**ADP ribosylation factor interacting protein 2 (ARFIP2) in Chlorocebus sabaeus**

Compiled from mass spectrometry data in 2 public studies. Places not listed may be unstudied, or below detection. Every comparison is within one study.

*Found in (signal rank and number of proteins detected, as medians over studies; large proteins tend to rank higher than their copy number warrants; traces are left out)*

* COS-7 cells — rank 3600 of 7900 (1 study)
* Vero E6 cells (Chlorocebus sabaeus with Severe acute respiratory syndrome coronavirus 2) — rank 3300 of 6100 (1 study)
* Vero E6 cells — rank 3400 of 6100 (1 study)